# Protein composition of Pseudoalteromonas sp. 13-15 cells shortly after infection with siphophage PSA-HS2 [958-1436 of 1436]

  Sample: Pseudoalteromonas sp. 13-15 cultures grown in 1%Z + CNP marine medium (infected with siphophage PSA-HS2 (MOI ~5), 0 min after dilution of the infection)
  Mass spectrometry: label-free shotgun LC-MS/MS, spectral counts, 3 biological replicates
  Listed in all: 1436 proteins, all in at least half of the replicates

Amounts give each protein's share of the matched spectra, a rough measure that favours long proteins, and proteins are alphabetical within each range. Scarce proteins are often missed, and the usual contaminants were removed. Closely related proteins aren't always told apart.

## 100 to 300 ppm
  ATS72_00010 prolipoprotein diacylglyceryl transferase
  ATS72_00155 flagellar biosynthesis protein FlgI
  ATS72_00165 flagellar hook-associated protein FlgK
  ATS72_00405 chemotaxis response regulator protein-glutamate methylesterase
  ATS72_00640 bifunctional chorismate mutase/prephenate dehydratase
  ATS72_00655 anti-anti-sigma factor
  ATS72_01050 rod shape-determining protein RodA
  ATS72_01250 glutamyl-tRNA reductase
  ATS72_01800 electron transport complex subunit RsxG
  ATS72_01810 electron transport complex subunit RsxC
  ATS72_02110 transcriptional regulator CysB
  ATS72_02335 superoxide dismutase
  ATS72_02360 ABC transporter ATP-binding protein
  ATS72_03195 BAX inhibitor protein
  ATS72_05235 TonB-dependent receptor
  ATS72_05295 phosphate acyltransferase
  ATS72_05430 DUF3862 domain-containing protein
  ATS72_05460 cbb3-type cytochrome C oxidase subunit 3
  ATS72_05470 CcoH-like protein
  ATS72_05885 dicarboxylate/amino acid:cation symporter
  ATS72_06175 outer membrane protein assembly factor
  ATS72_06380 patatin
  ATS72_06675 cysteine--tRNA ligase
  ATS72_06685 UDP-2,3-diacylglucosamine diphosphatase
  ATS72_06790 phosphoglucosamine mutase
  ATS72_06995 hypothetical protein
  ATS72_07025 sodium:proline symporter
  ATS72_07680 Mg2+ and Co2+ transporter CorB
  ATS72_07720 hypothetical protein
  ATS72_08175 threonine synthase
  ATS72_09020 1-acyl-sn-glycerol-3-phosphate acyltransferase
  ATS72_09405 ABC transporter
  ATS72_09825 glycine cleavage system protein R
  ATS72_10005 adenylosuccinate synthase
  ATS72_10075 F exclusion suppressor
  ATS72_10165 preprotein translocase subunit SecE
  ATS72_10275 succinylglutamate-semialdehyde dehydrogenase
  ATS72_11010 ribosomal protein S12 methylthiotransferase
  ATS72_11050 orotate phosphoribosyltransferase
  ATS72_11210 ABC transporter ATP-binding protein
  ATS72_11550 Xaa-Pro dipeptidase
  ATS72_11610 DNA processing protein DprA
  ATS72_11885 transglutaminase
  ATS72_11915 GGDEF domain-containing protein
  ATS72_11970 FMN-binding glutamate synthase family protein
  ATS72_12185 hypothetical protein
  ATS72_12800 hypothetical protein
  ATS72_13025 YihA family ribosome biogenesis GTP-binding protein
  ATS72_13035 GTPase-activating protein
  ATS72_13120 ribonuclease E activity regulator RraA
  ATS72_13390 Fe-S cluster assembly transcriptional regulator IscR
  ATS72_13455 hypothetical protein
  ATS72_13675 peptide ABC transporter permease
  ATS72_13715 CDP-glycerol--poly(glycerophosphate) glycerophosphotransferase
  ATS72_13975 RNA polymerase sigma-54 factor
  ATS72_14090 stringent starvation protein A
  ATS72_14210 UDP-N-acetylmuramoyl-L-alanine--D-glutamate ligase
  ATS72_14735 inosine-5-monophosphate dehydrogenase
  ATS72_15595 hypothetical protein
  ATS72_15635 uracil phosphoribosyltransferase
  ATS72_15745 hypothetical protein
  ATS72_16115 glycosyl transferase family 25
  ATS72_16165 ATP phosphoribosyltransferase
  ATS72_16245 transcriptional regulator
  ATS72_16910 cold-shock protein
  ATS72_16960 catalase/peroxidase HPI
  ATS72_17010 ATP-binding protein
  ATS72_17115 two-component system response regulator
  ATS72_17185 LacI family transcriptional regulator
  ATS72_17225 hypothetical protein
  ATS72_17270 histidine kinase
  ATS72_17425 4-hydroxy-3-methylbut-2-en-1-yl diphosphate synthase
  ATS72_17975 TonB-dependent receptor
  ATS72_18695 hypothetical protein
  gi|136429 Contaminant_TRYP_PIG sp
  HS2_6frm_10634:10993_rev
  HS2_6frm_24371:24853_rev

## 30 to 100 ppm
  ATS72_00020 UTP--glucose-1-phosphate uridylyltransferase
  ATS72_00065 exopolyphosphatase
  ATS72_00085 flagellar biosynthesis protein FlgT
  ATS72_00150 flagellar basal body L-ring protein
  ATS72_00235 N-acetylneuraminate synthase
  ATS72_00250 alcohol dehydrogenase
  ATS72_00270 flagellin
  ATS72_00305 flagellar motor switch protein FliG
  ATS72_00325 flagellar hook-length control protein FliK
  ATS72_00375 flagellar biosynthesis protein FlhF
  ATS72_00420 cobalamin biosynthesis protein CobQ
  ATS72_00435 hypothetical protein
  ATS72_00535 pilus assembly protein PilX
  ATS72_00560 transcriptional regulator
  ATS72_00570 23S rRNA pseudouridine(1911/1915/1917) synthase
  ATS72_00595 hypothetical protein
  ATS72_00620 ribosome maturation factor RimM
  ATS72_00660 fused response regulator/phosphatase
  ATS72_00665 histidine kinase
  ATS72_00685 hypothetical protein
  ATS72_00695 hypothetical protein
  ATS72_00720 bifunctional tRNA (5-methylaminomethyl-2-thiouridine)(34)-methyltransferase MnmD/FAD-dependent 5-carboxymethylaminomethyl-2-thiouridine(34) oxidoreductase MnmC
  ATS72_00735 N-acetyltransferase
  ATS72_00845 ribosomal protein L3 N(5)-glutamine methyltransferase
  ATS72_00980 monovalent cation/H+ antiporter subunit A
  ATS72_00995 Na+/H+ antiporter subunit E
  ATS72_01095 ATP-dependent protease
  ATS72_01100 peptidylprolyl isomerase
  ATS72_01125 hypothetical protein
  ATS72_01135 apolipoprotein N-acyltransferase
  ATS72_01150 nucleoside triphosphate hydrolase
  ATS72_01155 tRNA (N6-isopentenyl adenosine(37)-C2)-methylthiotransferase MiaB
  ATS72_01160 tungsten formylmethanofuran dehydrogenase
  ATS72_01165 GGDEF-domain containing protein
  ATS72_01255 peptide chain release factor 1
  ATS72_01280 hypothetical protein
  ATS72_01290 transcriptional regulator GcvA
  ATS72_01310 sulfate transporter CysZ
  ATS72_01360 chromosome segregation protein SMC
  ATS72_01505 MFS transporter
  ATS72_01570 RNA polymerase subunit sigma-70
  ATS72_01580 PAS domain-containing sensor histidine kinase
  ATS72_01585 amino acid decarboxylase
  ATS72_01695 copper resistance protein CopA
  ATS72_01745 cation transporter
  ATS72_01755 RND transporter
  ATS72_01795 electron transport complex subunit RsxE
  ATS72_01895 hypothetical protein
  ATS72_01955 hypothetical protein
  ATS72_01985 AI-2E family transporter
  ATS72_02145 hypothetical protein
  ATS72_02270 DNA polymerase III subunit gamma/tau
  ATS72_02285 MFS transporter
  ATS72_02340 monothiol glutaredoxin, Grx4 family
  ATS72_02345 ATP-binding protein
  ATS72_02350 sigma-54-dependent Fis family transcriptional regulator
  ATS72_02355 cell division protein FtsX
  ATS72_02365 ABC transporter ATP-binding protein
  ATS72_02380 glutamate synthase small subunit
  ATS72_02520 O-antigen polymerase
  ATS72_02535 hypothetical protein
  ATS72_02585 methylisocitrate lyase
  ATS72_02680 molybdenum cofactor biosynthesis protein
  ATS72_02860 MFS transporter
  ATS72_02960 cold shock domain protein CspD
  ATS72_02975 translation initiation factor IF-1
  ATS72_03010 DNA translocase FtsK
  ATS72_03020 recombination factor protein RarA
  ATS72_03125 peptidase M28
  ATS72_03130 DUF4826 domain-containing protein
  ATS72_03240 aminopeptidase N
  ATS72_03295 ABC transporter ATP-binding protein
  ATS72_03320 tetraacyldisaccharide 4'-kinase
  ATS72_03415 flavodoxin
  ATS72_03420 LexA regulated protein
  ATS72_03445 succinylglutamate desuccinylase
  ATS72_03565 hypothetical protein
  ATS72_03770 NAD-dependent malic enzyme
  ATS72_03785 glutathione metabolism protein
  ATS72_03850 transglutaminase
  ATS72_03915 serine/threonine protein kinase
  ATS72_03990 acyl-CoA dehydrogenase
  ATS72_03995 methylmalonate-semialdehyde dehydrogenase (CoA acylating)
  ATS72_04005 MerR family transcriptional regulator
  ATS72_04015 methylcrotonoyl-CoA carboxylase
  ATS72_04025 3-methylcrotonyl-CoA carboxylase
  ATS72_04090 efflux transporter periplasmic adaptor subunit
  ATS72_04120 lipopolysaccharide assembly protein LapB
  ATS72_04145 3-phosphoshikimate 1-carboxyvinyltransferase
  ATS72_04225 NAD(P)H nitroreductase
  ATS72_04230 quinol oxidase
  ATS72_04260 DNA-binding response regulator
  ATS72_04395 ribosomal-protein-alanine acetyltransferase
  ATS72_04485 glucokinase
  ATS72_04510 MFS transporter
  ATS72_04520 alpha-amlyase
  ATS72_04540 TIGR00645 family protein
  ATS72_04575 YciK family oxidoreductase
  ATS72_04600 exodeoxyribonuclease III
  ATS72_04615 hypothetical protein
  ATS72_04620 acetate kinase
  ATS72_04625 phosphate acetyltransferase
  ATS72_04675 hypothetical protein
  ATS72_04705 Fe-S-binding ATPase
  ATS72_04740 bifunctional isocitrate dehydrogenase kinase/phosphatase
  ATS72_04755 NADP-dependent isocitrate dehydrogenase
  ATS72_04825 tryptophan synthase subunit alpha
  ATS72_04840 septation protein IspZ
  ATS72_04885 pheromone autoinducer 2 transporter
  ATS72_04980 MFS transporter
  ATS72_04985 LacI family transcriptional regulator
  ATS72_05000
  ATS72_05125 LacI family transcriptional regulator
  ATS72_05205 hypothetical protein
  ATS72_05240 metallophosphatase
  ATS72_05275 beta-ketoacyl-[acyl-carrier-protein] synthase II
  ATS72_05290 malonyl CoA-acyl carrier protein transacylase
  ATS72_05300 50S ribosomal protein L32
  ATS72_05390 transcriptional regulator
  ATS72_05425 hypothetical protein
  ATS72_05440 TonB-dependent receptor
  ATS72_05475 copper-translocating P-type ATPase
  ATS72_05630 tol-pal system protein YbgF
  ATS72_05645 protein TolA
  ATS72_05680 ABC transporter ATP-binding protein
  ATS72_05725 Fis family transcriptional regulator
  ATS72_05750 hypothetical protein
  ATS72_05820 sodium:alanine symporter family protein
  ATS72_05880 DNA-binding response regulator
  ATS72_05890 cysteine synthase A
  ATS72_05910 helicase
  ATS72_05915 ABC transporter
  ATS72_05955 2OG-Fe(II) oxygenase
  ATS72_05970 hypothetical protein
  ATS72_06135 N-acetyltransferase
  ATS72_06145 hypothetical protein
  ATS72_06390 GGDEF domain-containing protein
  ATS72_06410 DNA polymerase III subunit alpha
  ATS72_06465 UDP-3-O-(3-hydroxymyristoyl)glucosamine N-acyltransferase
  ATS72_06520 type I methionyl aminopeptidase
  ATS72_06540 4a-hydroxytetrahydrobiopterin dehydratase
  ATS72_06555 TIGR01620 family protein
  ATS72_06580 phage shock protein operon transcriptional activator
  ATS72_06585 ABC transporter substrate-binding protein
  ATS72_06595 antimicrobial peptide ABC transporter permease SapC
  ATS72_06600 ABC transporter ATP-binding protein
  ATS72_06695 diguanylate phosphodiesterase
  ATS72_06720 DedD protein
  ATS72_06765 phosphate ABC transporter substrate-binding protein
  ATS72_06805 23S rRNA (uridine(2552)-2'-O)-methyltransferase
  ATS72_06825 hypothetical protein
  ATS72_06845 sensor histidine kinase
  ATS72_06860 sporulation control protein Spo0M
  ATS72_07030 EAL domain-containing protein
  ATS72_07035 ABC transporter
  ATS72_07080 heme ABC transporter ATP-binding protein CcmA
  ATS72_07095 thioesterase
  ATS72_07155 metallophosphatase
  ATS72_07160 4-hydroxyphenylpyruvate dioxygenase
  ATS72_07405 hypothetical protein
  ATS72_07480 methionine synthase
  ATS72_07545 NADH:ubiquinone reductase (Na(+)-transporting) subunit D
  ATS72_07580 23S rRNA (guanine(1835)-N(2))-methyltransferase
  ATS72_07645 ammonium transporter
  ATS72_07700 phosphodiesterase
  ATS72_07705 general secretion pathway protein GspB
  ATS72_07810 hypothetical protein
  ATS72_07855 GGDEF domain-containing protein
  ATS72_07925 LysR family transcriptional regulator
  ATS72_07950 rhomboid family intramembrane serine protease GlpG
  ATS72_08000 bifunctional heptose 7-phosphate kinase/heptose 1-phosphate adenyltransferase
  ATS72_08010 3-deoxy-D-manno-octulosonic acid transferase
  ATS72_08095 flagellar motor protein MotB
  ATS72_08105 exodeoxyribonuclease VII small subunit
  ATS72_08155 riboflavin synthase
  ATS72_08200 recombination-associated protein RdgC
  ATS72_08510 replicative DNA helicase
  ATS72_08515 hypothetical protein
  ATS72_08560 monooxygenase
  ATS72_08565 2-octaprenyl-6-methoxyphenyl hydroxylase
  ATS72_08595 RND transporter
  ATS72_08695 peptidase M23
  ATS72_08755 hypothetical protein
  ATS72_08795 hypothetical protein
  ATS72_08800 hypothetical protein
  ATS72_08865 site-specific tyrosine recombinase XerD
  ATS72_08895 mechanosensitive ion channel protein
  ATS72_08925 cob(I)yrinic acid a,c-diamide adenosyltransferase
  ATS72_08985 hypothetical protein
  ATS72_09005 ribosomal protein S6 modification protein
  ATS72_09065 lipid A biosynthesis lauroyl acyltransferase
  ATS72_09090 16S rRNA (uracil(1498)-N(3))-methyltransferase
  ATS72_09125 pyrroline-5-carboxylate reductase
  ATS72_09215 hypothetical protein
  ATS72_09300 DNA-formamidopyrimidine glycosylase
  ATS72_09355 acylaminoacyl-peptidase
  ATS72_09395 arginine repressor
  ATS72_09410 iron ABC transporter permease
  ATS72_09515 divalent metal cation transporter FieF
  ATS72_09520 tRNA (uridine(34)/cytosine(34)/5- carboxymethylaminomethyluridine(34)-2'-O)- methyltransferase TrmL
  ATS72_09580 ABC transporter permease
  ATS72_09585 cell division ATP-binding protein FtsE
  ATS72_09605 glutamyl-tRNA amidotransferase
  ATS72_09630 Fis family transcriptional regulator
  ATS72_09640 methyltransferase
  ATS72_09645 phosphoribosylamine--glycine ligase
  ATS72_09650 diguanylate phosphodiesterase
  ATS72_09710 porin
  ATS72_09730 hypothetical protein
  ATS72_09770 tRNA-guanine(34) transglycosylase
  ATS72_09865 paraquat-inducible membrane protein A
  ATS72_09970 signal peptide prediction
  ATS72_10025 RNA-binding protein Hfq
  ATS72_10035 DNA mismatch repair protein MutL
  ATS72_10180 deoxyribose-phosphate aldolase
  ATS72_10200 SLC13 family permease
  ATS72_10250 HAAAP family serine/threonine permease
  ATS72_10260 S-adenosylmethionine decarboxylase
  ATS72_10340 glycerol-3-phosphate dehydrogenase
  ATS72_10360 alpha-galactosidase
  ATS72_10425 3-methyladenine DNA glycosylase
  ATS72_10450 phospholipase
  ATS72_10505 DUF4124 domain-containing protein
  ATS72_10545 aconitate hydratase
  ATS72_10690 hemolysin
  ATS72_10735 ADP compounds hydrolase NudE
  ATS72_10745 dUTP diphosphatase
  ATS72_10760 DNA-dependent helicase II
  ATS72_10835 peptidase M28 family protein
  ATS72_10845 hypothetical protein
  ATS72_10890 hydroxymethylbilane synthase
  ATS72_10905 iron donor protein CyaY
  ATS72_11035 GTP cyclohydrolase I FolE
  ATS72_11085 hypothetical protein
  ATS72_11120 hypothetical protein
  ATS72_11180 hypothetical protein
  ATS72_11200 carotenoid 1,2-hydratase
  ATS72_11240 hypothetical protein
  ATS72_11250 hypothetical protein
  ATS72_11285 GntR family transcriptional regulator
  ATS72_11330 RNA helicase
  ATS72_11420 ATP synthase subunit C
  ATS72_11425 F0F1 ATP synthase subunit A
  ATS72_11440 cobalamin biosynthesis protein CobQ
  ATS72_11495 DNA polymerase III subunit beta
  ATS72_11590 16S rRNA (cytosine(967)-C(5))-methyltransferase
  ATS72_11685 DUF350 domain-containing protein
  ATS72_11710 hypothetical protein
  ATS72_11830 DNA starvation/stationary phase protection protein
  ATS72_11875 hypothetical protein
  ATS72_11950 ubiquinone carrier protein
  ATS72_11985 mannose-1-phosphate guanylyltransferase/mannose-6-phosphate isomerase
  ATS72_11990 hybrid sensor histidine kinase/response regulator
  ATS72_12015 UDP-N-acetylenolpyruvoylglucosamine reductase
  ATS72_12135 3-isopropylmalate dehydrogenase
  ATS72_12150 hypothetical protein
  ATS72_12220 cytochrome c oxidase subunit II
  ATS72_12275 response regulator
  ATS72_12325 Fe-S biogenesis protein NfuA
  ATS72_12375 DNA-binding response regulator
  ATS72_12395 hypothetical protein
  ATS72_12420 acyltransferase
  ATS72_12495 acriflavine resistance protein B
  ATS72_12520 Bor family protein
  ATS72_12685 molecular chaperone Hsp33
  ATS72_12735 general secretion pathway protein GspK
  ATS72_12845 tRNA (guanosine(18)-2'-O)-methyltransferase TrmH
  ATS72_12860 hypothetical protein
  ATS72_12875 DNA-directed RNA polymerase subunit omega
  ATS72_12960 threonine ammonia-lyase
  ATS72_12995 diguanylate cyclase
  ATS72_13055 metalloprotease PmbA
  ATS72_13090 histidine ammonia-lyase
  ATS72_13150 ATP-dependent protease subunit HslV
  ATS72_13155 SPOR domain-containing protein
  ATS72_13160 primosomal protein N'
  ATS72_13235 DNA adenine methylase
  ATS72_13260 tryptophan--tRNA ligase
  ATS72_13290 MFS transporter
  ATS72_13300 EAL domain-containing protein
  ATS72_13370 oligopeptidase A
  ATS72_13415 Fe-S protein assembly chaperone HscA
  ATS72_13435 adenylate/guanylate cyclase domain-containing protein
  ATS72_13520 hypothetical protein
  ATS72_13550 glycosyltransferase WbuB
  ATS72_13555 nucleoside-diphosphate sugar epimerase
  ATS72_13625 hypothetical protein
  ATS72_13685 CDP-glycerol--glycerophosphate glycerophosphotransferase
  ATS72_13740 fructose-bisphosphatase
  ATS72_13810 heat-shock protein
  ATS72_13895 tRNA dihydrouridine(20/20a) synthase DusA
  ATS72_13925 hypothetical protein
  ATS72_13930 TIGR03899 family protein
  ATS72_13950 magnesium transporter
  ATS72_13970 ribosomal subunit interface protein
  ATS72_13990 LPS export ABC transporter periplasmic protein LptC
  ATS72_14030 anti-sigma B factor antagonist
  ATS72_14045 serine protease
  ATS72_14120 16S rRNA (cytidine(1402)-2'-O)-methyltransferase
  ATS72_14130 mechanosensitive ion channel protein
  ATS72_14175 division/cell wall cluster transcriptional repressor MraZ
  ATS72_14190 peptidoglycan glycosyltransferase FtsI
  ATS72_14195 UDP-N-acetylmuramoyl-L-alanyl-D-glutamate--2, 6-diaminopimelate ligase
  ATS72_14205 phospho-N-acetylmuramoyl-pentapeptide- transferase
  ATS72_14215 cell division protein FtsW
  ATS72_14270 hypothetical protein
  ATS72_14290 hypothetical protein
  ATS72_14310 N-acetyltransferase
  ATS72_14425 hypothetical protein
  ATS72_14510 kynureninase
  ATS72_14610 propionyl-CoA synthetase
  ATS72_14625 alpha/beta hydrolase
  ATS72_14670 diguanylate cyclase
  ATS72_14685 beta-D-galactosidase
  ATS72_14705 GGDEF domain-containing protein
  ATS72_14710 hypothetical protein
  ATS72_14715 hypothetical protein
  ATS72_14720 hybrid sensor histidine kinase/response regulator
  ATS72_14725 hypothetical protein
  ATS72_14760 erythrose-4-phosphate dehydrogenase
  ATS72_14905 multifunctional CCA tRNA nucleotidyl transferase/2'3'-cyclic phosphodiesterase/2'nucleotidase/phosphatase
  ATS72_15045 hypothetical protein
  ATS72_15065 exodeoxyribonuclease VII large subunit
  ATS72_15100 peptide chain release factor 3
  ATS72_15135 DNA repair protein RadA
  ATS72_15180 ribosomal subunit interface protein
  ATS72_15195 hypothetical protein
  ATS72_15235 tRNA pseudouridine(13) synthase TruD
  ATS72_15295 DNA-binding response regulator
  ATS72_15335 glycosyl transferase family 1
  ATS72_15340 protein PelE
  ATS72_15355 protein PelB
  ATS72_15375 transcriptional regulator
  ATS72_15470 ribonuclease III
  ATS72_15500 GTP pyrophosphokinase
  ATS72_15545 aldehyde dehydrogenase
  ATS72_15555 GGDEF domain-containing protein
  ATS72_15565 efflux transporter periplasmic adaptor subunit
  ATS72_15575 hypothetical protein
  ATS72_15770 hypothetical protein
  ATS72_15810 DUF1338 domain-containing protein
  ATS72_15825 aspartate aminotransferase family protein
  ATS72_15850 4-alpha-glucanotransferase
  ATS72_15880 histidine kinase
  ATS72_15950 hypothetical protein
  ATS72_15980 RNA polymerase subunit sigma
  ATS72_16005 short-chain dehydrogenase
  ATS72_16065 hypothetical protein
  ATS72_16070 hypothetical protein
  ATS72_16080 LOG family protein
  ATS72_16150 bifunctional imidazole glycerol-phosphate dehydratase/histidinol phosphatase
  ATS72_16255 Xaa-Pro dipeptidase
  ATS72_16445 sodium:alanine symporter family protein
  ATS72_16455 hypothetical protein
  ATS72_16520 helicase
  ATS72_16595 hypothetical protein
  ATS72_16875 short chain dehydrogenase
  ATS72_16890 sensor histidine kinase
  ATS72_16925 uridine kinase
  ATS72_17000 hypothetical protein
  ATS72_17080 cell surface protein
  ATS72_17200 beta-N-acetylhexosaminidase
  ATS72_17220 MFS transporter
  ATS72_17230 cupric reductase
  ATS72_17420 histidine--tRNA ligase
  ATS72_17560 response regulator
  ATS72_17580 hypothetical protein
  ATS72_17620 NADPH:quinone reductase
  ATS72_17635 Ohr subfamily peroxiredoxin
  ATS72_17750 xanthine dehydrogenase molybdopterin binding subunit
  ATS72_17890 MFS transporter
  ATS72_17900 LacI family transcriptional regulator
  ATS72_18005 hypothetical protein
  ATS72_18030 excinuclease ABC subunit A
  ATS72_18045 sensor histidine kinase
  ATS72_18105 GntR family transcriptional regulator
  ATS72_18130 hypothetical protein
  ATS72_18145 alkyl hydroperoxide reductase subunit F
  ATS72_18405 MBL fold metallo-hydrolase
  ATS72_18425 bacterioferritin
  ATS72_18455 thymidine kinase
  ATS72_18490 hypothetical protein
  ATS72_18510 Xaa-Pro dipeptidase
  ATS72_18520 ATP-binding protein
  ATS72_18530 thiol-disulfide oxidoreductase
  ATS72_18540 energy transducer TonB
  ATS72_18545 disulfide bond formation protein DsbA
  ATS72_18595 hypothetical protein
  ATS72_18640 hypothetical protein
  ATS72_18675 homogentisate 1,2-dioxygenase
  ATS72_18690 S1/P1 Nuclease
  ATS72_18735 paraquat-inducible protein
  CAS1_BOVIN ALPHA-S1 CASEIN PRECURSOR. - BOS TAURUS (BOVINE).
  gi|113576 Contaminant_ALBU_HUMAN SERUM ALBUMIN PRECURSOR. (sp
  HP1_6frm_36887:38110_rev
  HP1_6frm_4657:5265_fwd
  HP1_6frm_9977:10936_fwd
  HS2_6frm_10280:10492_rev
  HS2_6frm_26020:26250_rev
  HS2_6frm_27331:27621_fwd
  HS2_6frm_29343:30653_fwd
  HS2_6frm_30952:31194_fwd